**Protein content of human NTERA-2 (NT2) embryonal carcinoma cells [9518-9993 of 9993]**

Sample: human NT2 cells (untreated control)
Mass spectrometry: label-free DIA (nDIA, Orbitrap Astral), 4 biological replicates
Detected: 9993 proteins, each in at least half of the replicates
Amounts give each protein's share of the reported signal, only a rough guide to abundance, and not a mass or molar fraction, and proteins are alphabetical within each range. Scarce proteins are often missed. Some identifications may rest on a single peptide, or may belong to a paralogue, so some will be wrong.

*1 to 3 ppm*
ACCS 1-aminocyclopropane-1-carboxylate synthase-like protein 1
ADIPOR1 Adiponectin receptor protein 1
AHI1 Jouberin
ANKH Mineralization regulator ANKH
ANTKMT Adenine nucleotide translocase lysine N-methyltransferase
AREL1 Apoptosis-resistant E3 ubiquitin protein ligase 1
ARHGEF25 Rho guanine nucleotide exchange factor 25
ATP8A1 Phospholipid-transporting ATPase IA
BEX4 Protein BEX4
BTBD17 BTB/POZ domain-containing protein 17
C1orf94 Uncharacterized protein C1orf94
C1QTNF3 Complement C1q tumor necrosis factor-related protein 3
C2CD2L Phospholipid transfer protein C2CD2L
C2orf68 UPF0561 protein C2orf68
CADM4 Cell adhesion molecule 4
CAMKK1 Calcium/calmodulin-dependent protein kinase kinase 1
CAV2 Caveolin-2
CBARP Voltage-dependent calcium channel beta subunit-associated regulatory protein
CCDC144CP Putative coiled-coil domain-containing protein 144C
CCDC149 Coiled-coil domain-containing protein 149
CDON Cell adhesion molecule-related/down-regulated by oncogenes
CELSR3 Cadherin EGF LAG seven-pass G-type receptor 3
CEP70 Centrosomal protein of 70 kDa
CMTM8 CKLF-like MARVEL transmembrane domain-containing protein 8
CNTROB Centrobin
COL3A1 Collagen alpha-1(III) chain
COL4A6 Collagen alpha-6(IV) chain
CSGALNACT2 Chondroitin sulfate N-acetylgalactosaminyltransferase 2
CSRNP1 Cysteine/serine-rich nuclear protein 1
DCD Dermcidin
DMRT1 Doublesex- and mab-3-related transcription factor 1
DMWD Dystrophia myotonica WD repeat-containing protein
DNAAF9 Dynein axonemal assembly factor 9
DUSP13B Dual specificity protein phosphatase 13B
DUSP6 Dual specificity protein phosphatase 6
DYRK2 Dual specificity tyrosine-phosphorylation-regulated kinase 2
EFCAB7 EF-hand calcium-binding domain-containing protein 7
ELOF1 Transcription elongation factor 1 homolog
ELOVL6 Very long chain fatty acid elongase 6
ENOX2 Ecto-NOX disulfide-thiol exchanger 2
EPHB3 Ephrin type-B receptor 3
EPHX4 Epoxide hydrolase 4
EPS8L1 Epidermal growth factor receptor kinase substrate 8-like protein 1
ETAA1 Ewing's tumor-associated antigen 1
EVC2 Limbin
FAS Tumor necrosis factor receptor superfamily member 6
FBXO36 F-box only protein 36
FBXW4 F-box/WD repeat-containing protein 4
FEZ1 Fasciculation and elongation protein zeta-1
FGFBP3 Fibroblast growth factor-binding protein 3
FOXI3 Forkhead box protein I3
FZD5 Frizzled-5
GAREM1 GRB2-associated and regulator of MAPK protein 1
GGACT Gamma-glutamylaminecyclotransferase
GLT1D1 Glycosyltransferase 1 domain-containing protein 1
GPR19 Probable G-protein coupled receptor 19
GRIK3 Glutamate receptor ionotropic, kainate 3
HIPK1 Homeodomain-interacting protein kinase 1
HIVEP3 Transcription factor HIVEP3
HMGXB3 HMG domain-containing protein 3
HRG Histidine-rich glycoprotein
HSPB6 Heat shock protein beta-6
ICA1L Islet cell autoantigen 1-like protein
IFI27L2 Interferon alpha-inducible protein 27-like protein 2
IKZF5 Zinc finger protein Pegasus
IL10RB Interleukin-10 receptor subunit beta
IL27RA Interleukin-27 receptor subunit alpha
IRF4 Interferon regulatory factor 4
JAZF1 Juxtaposed with another zinc finger protein 1
KCTD7 BTB/POZ domain-containing protein KCTD7
KITLG Kit ligand
KLHDC9 Kelch domain-containing protein 9
KLHL3 Kelch-like protein 3
KMT2E Inactive histone-lysine N-methyltransferase 2E
LMO4 LIM domain transcription factor LMO4
LRRC28 Leucine-rich repeat-containing protein 28
MED12L Mediator of RNA polymerase II transcription subunit 12-like protein
METTL4 N(6)-adenine-specific methyltransferase METTL4
MFAP2 Microfibrillar-associated protein 2
MFSD14A Hippocampus abundant transcript 1 protein
MIPOL1 Mirror-image polydactyly gene 1 protein
MLLT3 Protein AF-9
MOSPD1 Motile sperm domain-containing protein 1
MPHOSPH9 M-phase phosphoprotein 9
MPND MPN domain-containing protein
MTRF1L Peptide chain release factor 1-like, mitochondrial
MYPOP Myb-related transcription factor, partner of profilin
NAP1L2 Nucleosome assembly protein 1-like 2
NAT8L N-acetylaspartate synthetase
NDFIP2 NEDD4 family-interacting protein 2
NFIL3 Nuclear factor interleukin-3-regulated protein
NIPA2 Magnesium transporter NIPA2
NUDT18 8-oxo-dGDP phosphatase NUDT18
NYAP2 Neuronal tyrosine-phosphorylated phosphoinositide-3-kinase adapter 2
PAQR4 Progestin and adipoQ receptor family member 4
PDE6B Rod cGMP-specific 3',5'-cyclic phosphodiesterase subunit beta
PEMT Phosphatidylethanolamine N-methyltransferase
PER1 Period circadian protein homolog 1
PHLDB3 Pleckstrin homology-like domain family B member 3
PLXNA3 Plexin-A3
POTEI POTE ankyrin domain family member I
PRUNE2 Protein prune homolog 2
RAB11FIP2 Rab11 family-interacting protein 2
RECK Reversion-inducing cysteine-rich protein with Kazal motifs
RGMA Repulsive guidance molecule A
RNF121 E3 ubiquitin ligase RNF121
RNF145 RING finger protein 145
ROBO3 Roundabout homolog 3
RPS6KA5 Ribosomal protein S6 kinase alpha-5
SATB1 DNA-binding protein SATB1
SBK1 Serine/threonine-protein kinase SBK1
SDHAF1 Succinate dehydrogenase assembly factor 1, mitochondrial
SEMA5B Semaphorin-5B
SERTAD4 SERTA domain-containing protein 4
SGCB Beta-sarcoglycan
SH2D3C SH2 domain-containing protein 3C
SHANK3 SH3 and multiple ankyrin repeat domains protein 3
SIVA1 Apoptosis regulatory protein Siva
SLC16A10 Monocarboxylate transporter 10
SLC22A23 Solute carrier family 22 member 23
SLC24A4 Sodium/potassium/calcium exchanger 4
SLC29A4 Equilibrative nucleoside transporter 4
SLC35C2 Solute carrier family 35 member C2
SLC38A4 Sodium-coupled neutral amino acid transporter 4
SLC8A2 Sodium/calcium exchanger 2
SLITRK4 SLIT and NTRK-like protein 4
SMIM10L1 Small integral membrane protein 10-like protein 1
SOCS2 Suppressor of cytokine signaling 2
SPEG Striated muscle preferentially expressed protein kinase
SREBF1 Sterol regulatory element-binding protein 1
ST6GALNAC4 Alpha-N-acetyl-neuraminyl-2,3-beta-galactosyl-1,3-N-acetyl-galactosaminide alpha-2,6-sialyltransferase
SULT1A3/SULT1A4 Sulfotransferase 1A3
SYNGAP1 Ras/Rap GTPase-activating protein SynGAP
SYT14 Synaptotagmin-14
TBX15 T-box transcription factor TBX15
TFCP2L1 Transcription factor CP2-like protein 1
TFPI2 Tissue factor pathway inhibitor 2
TGFBR3 Transforming growth factor beta receptor type 3
TIGD1 Tigger transposable element-derived protein 1
TIMP4 Metalloproteinase inhibitor 4
TINAGL1 Tubulointerstitial nephritis antigen-like
TLCD3A TLC domain-containing protein 3A
TLNRD1 Talin rod domain-containing protein 1
TMCC2 Transmembrane and coiled-coil domains protein 2
TMEM35B Transmembrane protein 35B
TMLHE Trimethyllysine dioxygenase, mitochondrial
TMTC4 Protein O-mannosyl-transferase TMTC4
TNFRSF1A Tumor necrosis factor receptor superfamily member 1A
TRIM23 E3 ubiquitin-protein ligase TRIM23
TRIM54 Tripartite motif-containing protein 54
TRIM62 E3 ubiquitin-protein ligase TRIM62
TRMT2B tRNA (uracil-5-)-methyltransferase homolog B
TTC8 Tetratricopeptide repeat protein 8
TXNDC11 Thioredoxin domain-containing protein 11
USP27X Ubiquitin carboxyl-terminal hydrolase 27
USP45 Ubiquitin carboxyl-terminal hydrolase 45
VAMP1 Vesicle-associated membrane protein 1
VAV1 Proto-oncogene vav
WNT5B Protein Wnt-5b
WTIP Wilms tumor protein 1-interacting protein
ZBTB8A Zinc finger and BTB domain-containing protein 8A
ZIK1 Zinc finger protein interacting with ribonucleoprotein K
ZNF227 Zinc finger protein 227
ZNF296 Zinc finger protein 296
ZNF320 Zinc finger protein 320
ZNF341 Zinc finger protein 341
ZNF408 Zinc finger protein 408
ZNF419 Zinc finger protein 419
ZNF670 Zinc finger protein 670
ZNF710 Zinc finger protein 710
ZNF711 Zinc finger protein 711
ZNF730 Putative zinc finger protein 730
ZNF888 Zinc finger protein 888
ZYG11A Protein zyg-11 homolog A

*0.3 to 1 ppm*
ABCC10 ATP-binding cassette sub-family C member 10
ADAMTS19 A disintegrin and metalloproteinase with thrombospondin motifs 19
ADAT2 tRNA-specific adenosine deaminase 2
ADCY2 Adenylate cyclase type 2
ADGRB1 Adhesion G protein-coupled receptor B1
ADGRL3 Adhesion G protein-coupled receptor L3
AKAP3 A-kinase anchor protein 3
AKAP5 A-kinase anchor protein 5
ALX1 ALX homeobox protein 1
ANKRA2 Ankyrin repeat family A protein 2
ANKRD13B Ankyrin repeat domain-containing protein 13B
ANKRD13C Ankyrin repeat domain-containing protein 13C
ANKRD24 Ankyrin repeat domain-containing protein 24
ANKRD33B Ankyrin repeat domain-containing protein 33B
ANKRD9 Ankyrin repeat domain-containing protein 9
AP1AR AP-1 complex-associated regulatory protein
ARHGEF4 Rho guanine nucleotide exchange factor 4
ARL16 ADP-ribosylation factor-like protein 16
ASPHD1 Aspartate beta-hydroxylase domain-containing protein 1
ASPHD2 Aspartate beta-hydroxylase domain-containing protein 2
ATP1B2 Sodium/potassium-transporting ATPase subunit beta-2
ATP2A3 Sarcoplasmic/endoplasmic reticulum calcium ATPase 3
B4GALNT4 N-acetyl-beta-glucosaminyl-glycoprotein 4-beta-N-acetylgalactosaminyltransferase 1
BACH2 Transcription regulator protein BACH2
BAIAP3 BAI1-associated protein 3
BARX1 Homeobox protein BarH-like 1
BEX2 Protein BEX2
BHLHE41 Class E basic helix-loop-helix protein 41
BMI1 Polycomb complex protein BMI-1
CCDC180 Coiled-coil domain-containing protein 180
CCDC28B Coiled-coil domain-containing protein 28B
CCDC88B Coiled-coil domain-containing protein 88B
CCNB3 G2/mitotic-specific cyclin-B3
CCNE1 G1/S-specific cyclin-E1
CD40 Tumor necrosis factor receptor superfamily member 5
CD8A T-cell surface glycoprotein CD8 alpha chain
CDC14B Dual specificity protein phosphatase CDC14B
CDH5 Cadherin-5
CDO1 Cysteine dioxygenase type 1
CHST12 Carbohydrate sulfotransferase 12
CITED2 Cbp/p300-interacting transactivator 2
CLDN23 Claudin-23
CLVS2 Clavesin-2
CNIH3 Protein cornichon homolog 3
CNTN1 Contactin-1
CNTNAP2 Contactin-associated protein-like 2
COL4A5 Collagen alpha-5(IV) chain
CR2 Complement receptor type 2
CSF1 Macrophage colony-stimulating factor 1
CSMD2 CUB and sushi domain-containing protein 2
CTNND2 Catenin delta-2
CYB5D2 Neuferricin
CYP2J2 Cytochrome P450 2J2
CYP4F22 Ultra-long-chain fatty acid omega-hydroxylase
DDI1 Protein DDI1 homolog 1
DISC1 Disrupted in schizophrenia 1 protein
DNAH9 Dynein axonemal heavy chain 9
DTX4 E3 ubiquitin-protein ligase DTX4
DUS4L tRNA-dihydrouridine(20a/20b) synthase [NAD(P)+]-like
DUSP9 Dual specificity protein phosphatase 9
DZIP1L Cilium assembly protein DZIP1L
EEF1AKMT1 EEF1A lysine methyltransferase 1
EEIG1 Early estrogen-induced gene 1 protein
EGLN2 Prolyl hydroxylase EGLN2
ENTREP1 Endosomal transmembrane epsin interactor 1
ETS1 Protein C-ets-1
ETV5 ETS translocation variant 5
FAAH2 Fatty-acid amide hydrolase 2
FAM131B Protein FAM131B
FAM184A Protein FAM184A
FAM219A Protein FAM219A
FAM50B Protein FAM50B
FBF1 Fas-binding factor 1
FBRS Probable fibrosin-1
FBXO44 F-box only protein 44
FBXO6 F-box only protein 6
FBXW7 F-box/WD repeat-containing protein 7
FCHO1 F-BAR domain only protein 1
FER1L6 Fer-1-like protein 6
FGF12 Fibroblast growth factor 12
FOXL2 Forkhead box protein L2
FSIP2 Fibrous sheath-interacting protein 2
GAS1 Growth arrest-specific protein 1
GCNT2 N-acetyllactosaminide beta-1,6-N-acetylglucosaminyl-transferase
GLI1 Zinc finger protein GLI1
GLI4 Zinc finger protein GLI4
GLYCTK Glycerate kinase
GVINP1 Interferon-induced very large GTPase 1
H2AX Histone H2AX
H2BC5 Histone H2B type 1-D
HAL Histidine ammonia-lyase
HIPK4 Homeodomain-interacting protein kinase 4
HMGN3 High mobility group nucleosome-binding domain-containing protein 3
IGSF21 Immunoglobulin superfamily member 21
IL1RAPL2 X-linked interleukin-1 receptor accessory protein-like 2
INTU Protein inturned
IRAK3 Interleukin-1 receptor-associated kinase 3
KCNMB4 Calcium-activated potassium channel subunit beta-4
KLHL17 Kelch-like protein 17
KLHL2 Kelch-like protein 2
KLHL28 Kelch-like protein 28
KLHL29 Kelch-like protein 29
KYNU Kynureninase
LAMA4 Laminin subunit alpha-4
LAPTM4A Lysosomal-associated transmembrane protein 4A
LCOR Ligand-dependent corepressor
LCORL Ligand-dependent nuclear receptor corepressor-like protein
LEPROT Leptin receptor gene-related protein
LEPROTL1 Leptin receptor overlapping transcript-like 1
LIFR Leukemia inhibitory factor receptor
LRP12 Low-density lipoprotein receptor-related protein 12
MAP3K15 Mitogen-activated protein kinase kinase kinase 15
MAP6D1 MAP6 domain-containing protein 1
MARCHF11 E3 ubiquitin-protein ligase MARCHF11
MBD6 Methyl-CpG-binding domain protein 6
MBLAC1 Metallo-beta-lactamase domain-containing protein 1
MDFIC MyoD family inhibitor domain-containing protein
MFAP3 Microfibril-associated glycoprotein 3
MICU3 Calcium uptake protein 3, mitochondrial
MKNK2 MAP kinase-interacting serine/threonine-protein kinase 2
MTTP Microsomal triglyceride transfer protein large subunit
MYH6 Myosin-6
MYO18B Unconventional myosin-XVIIIb
NAA60 N-alpha-acetyltransferase 60
NAPB Beta-soluble NSF attachment protein
NDEL1 Nuclear distribution protein nudE-like 1
NEB Nebulin
NEIL1 Endonuclease 8-like 1
NEIL3 Endonuclease 8-like 3
NETO2 Neuropilin and tolloid-like protein 2
NFATC2 Nuclear factor of activated T-cells, cytoplasmic 2
NLGN2 Neuroligin-2
NLK Serine/threonine-protein kinase NLK
NMB Neuromedin-B
NRXN2 Neurexin-2
NSUN7 Putative methyltransferase NSUN7
NTN1 Netrin-1
NUAK1 NUAK family SNF1-like kinase 1
OAZ2 Ornithine decarboxylase antizyme 2
ODAD2 Outer dynein arm-docking complex subunit 2
OSER1 Oxidative stress-responsive serine-rich protein 1
OTC Ornithine transcarbamylase, mitochondrial
OXSM 3-oxoacyl-[acyl-carrier-protein] synthase, mitochondrial
PABPC1L Polyadenylate-binding protein 1-like
PAOX Peroxisomal N(1)-acetyl-spermine/spermidine oxidase
PHACTR1 Phosphatase and actin regulator 1
PHKG1 Phosphorylase b kinase gamma catalytic chain, skeletal muscle/heart isoform
PHYHIPL Phytanoyl-CoA hydroxylase-interacting protein-like
PIDD1 p53-induced death domain-containing protein 1
PIGQ Phosphatidylinositol N-acetylglucosaminyltransferase subunit Q
PLEKHO1 Pleckstrin homology domain-containing family O member 1
PLXNA2 Plexin-A2
PMS2CL Protein PMS2CL
PODN Podocan
PPP1R26 Protein phosphatase 1 regulatory subunit 26
PTP4A3 Protein tyrosine phosphatase type IVA 3
PTPRE Receptor-type tyrosine-protein phosphatase epsilon
PWP2 Periodic tryptophan protein 2 homolog
RAB33A Ras-related protein Rab-33A
RAPGEF5 Rap guanine nucleotide exchange factor 5
RAPGEFL1 Rap guanine nucleotide exchange factor-like 1
RBFOX3 RNA binding protein fox-1 homolog 3
RBM24 RNA-binding protein 24
RBM48 RNA-binding protein 48
RBMXL2 RNA-binding motif protein, X-linked-like-2
RELT Tumor necrosis factor receptor superfamily member 19L
RERG Ras-related and estrogen-regulated growth inhibitor
RGL1 Ral guanine nucleotide dissociation stimulator-like 1
RHOQ Rho-related GTP-binding protein RhoQ
RIMKLA N-acetylaspartylglutamate synthase A
RNF13 E3 ubiquitin-protein ligase RNF13
ROBO2 Roundabout homolog 2
RPRM Protein reprimo
RTL8B Retrotransposon Gag-like protein 8B
RUSC2 AP-4 complex accessory subunit RUSC2
RXFP1 Relaxin receptor 1
RYR2 Ryanodine receptor 2
S1PR2 Sphingosine 1-phosphate receptor 2
S1PR5 Sphingosine 1-phosphate receptor 5
SCN5A Sodium channel protein type 5 subunit alpha
SEMA4F Semaphorin-4F
SERPINB7 Serpin B7
SHROOM1 Protein Shroom1
SIRT7 NAD-dependent protein deacetylase sirtuin-7
SLC1A1 Excitatory amino acid transporter 3
SLC1A2 Excitatory amino acid transporter 2
SLC1A6 Excitatory amino acid transporter 4
SLC25A28 Mitoferrin-2
SLC25A35 Solute carrier family 25 member 35
SLC25A39 Mitochondrial glutathione transporter SLC25A39
SLC2A13 Proton myo-inositol cotransporter
SLC35F1 Solute carrier family 35 member F1
SLC38A9 Neutral amino acid transporter 9
SLC39A9 Zinc transporter ZIP9
SLC4A10 Sodium-driven chloride bicarbonate exchanger
SLFN12 Ribonuclease SLFN12
SMAGP Small cell adhesion glycoprotein
SPP1 Osteopontin
SRCIN1 SRC kinase signaling inhibitor 1
SSBP2 Single-stranded DNA-binding protein 2
SSBP4 Single-stranded DNA-binding protein 4
STARD5 StAR-related lipid transfer protein 5
STK16 Serine/threonine-protein kinase 16
STK40 Serine/threonine-protein kinase 40
SYNPO Synaptopodin
TAF4B Transcription initiation factor TFIID subunit 4B
TBC1D12 TBC1 domain family member 12
TCEAL1 Transcription elongation factor A protein-like 1
TCEAL9 Transcription elongation factor A protein-like 9
TEAD2 Transcriptional enhancer factor TEF-4
THAP1 THAP domain-containing protein 1
TIMM17A Mitochondrial import inner membrane translocase subunit Tim17-A
TMEM134 Transmembrane protein 134
TMEM14B Transmembrane protein 14B
TMEM260 Protein O-mannosyl-transferase TMEM260
TNFRSF10C Tumor necrosis factor receptor superfamily member 10C
TNFRSF1B Tumor necrosis factor receptor superfamily member 1B
TOX2 TOX high mobility group box family member 2
TPK1 Thiamine pyrophosphokinase 1
TRIM35 E3 ubiquitin-protein ligase TRIM35
TRIM39 E3 ubiquitin-protein ligase TRIM39
TRIM45 E3 ubiquitin-protein ligase TRIM45
TRIM58 E3 ubiquitin-protein ligase TRIM58
TRMO tRNA (adenine(37)-N6)-methyltransferase
TTC32 Tetratricopeptide repeat protein 32
TTLL1 Polyglutamylase complex subunit TTLL1
UNC5B Netrin receptor UNC5B
VWF von Willebrand factor
WFDC2 WAP four-disulfide core domain protein 2
WSB1 WD repeat and SOCS box-containing protein 1
ZDHHC21 Palmitoyltransferase ZDHHC21
ZFAT Zinc finger protein ZFAT
ZFTA Zinc finger translocation-associated protein
ZFX Zinc finger X-chromosomal protein
ZHX1-C8orf76 Zinc fingers and homeoboxes protein 1, isoform 2
ZNF134 Zinc finger protein 134
ZNF200 Zinc finger protein 200
ZNF268 Zinc finger protein 268
ZNF28 Zinc finger protein 28
ZNF286A Zinc finger protein 286A
ZNF319 Zinc finger protein 319
ZNF347 Zinc finger protein 347
ZNF354A Zinc finger protein 354A
ZNF354C Zinc finger protein 354C
ZNF43 Zinc finger protein 43
ZNF493 Zinc finger protein 493
ZNF501 Zinc finger protein 501
ZNF513 Zinc finger protein 513
ZNF525 Zinc finger protein 525
ZNF544 Zinc finger protein 544
ZNF620 Zinc finger protein 620
ZNF649 Zinc finger protein 649
ZNF66 Zinc finger protein 66
ZNF680 Zinc finger protein 680
ZNF688 Zinc finger protein 688
ZNF732 Zinc finger protein 732
ZNF852 Zinc finger protein 852
ZSCAN30 Zinc finger and SCAN domain-containing protein 30
ZXDB Zinc finger X-linked protein ZXDB

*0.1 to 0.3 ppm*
ARL9 ADP-ribosylation factor-like protein 9
ATP6V1E2 V-type proton ATPase subunit E 2
BSN Protein bassoon
CCHCR1 Coiled-coil alpha-helical rod protein 1
CCSAP Centriole, cilia and spindle-associated protein
GAL3ST1 Galactosylceramide sulfotransferase
HARBI1 Putative nuclease HARBI1
IL7 Interleukin-7
JDP2 Jun dimerization protein 2
LPL Lipoprotein lipase
MAGEL2 MAGE-like protein 2
MTF1 Metal regulatory transcription factor 1
NEMP2 Nuclear envelope integral membrane protein 2
NPHP4 Nephrocystin-4
NPIPA2 Nuclear pore complex-interacting protein family member A2
ODC1 Ornithine decarboxylase
PKHD1 Fibrocystin
SAMD8 Sphingomyelin synthase-related protein 1
SLCO3A1 Solute carrier organic anion transporter family member 3A1
SRRM3 Serine/arginine repetitive matrix protein 3
TMEM184B Transmembrane protein 184B
TNFRSF10D Tumor necrosis factor receptor superfamily member 10D
XK Endoplasmic reticulum membrane adapter protein XK
ZBTB5 Zinc finger and BTB domain-containing protein 5
ZFP1 Zinc finger protein 1 homolog
ZNF213 Zinc finger protein 213
ZNF302 Zinc finger protein 302
ZNF486 Zinc finger protein 486
ZNF746 Zinc finger protein 746
ZNF814 Zinc finger protein 814

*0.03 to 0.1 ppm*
AJM1 Apical junction component 1 homolog
C5orf34 Uncharacterized protein C5orf34
CCDC177 Coiled-coil domain-containing protein 177
LHX2 LIM/homeobox protein Lhx2
PNMA6A Paraneoplastic antigen-like protein 6A
SFI1 Protein SFI1 homolog
ZNF484 Zinc finger protein 484
ZNF780A Zinc finger protein 780A

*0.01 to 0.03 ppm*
CAMK2A Calcium/calmodulin-dependent protein kinase type II subunit alpha
LRRC3 Leucine-rich repeat-containing protein 3
PCP4L1 Purkinje cell protein 4-like protein 1
SCUBE3 Signal peptide, CUB and EGF-like domain-containing protein 3
SHLD2 Shieldin complex subunit 2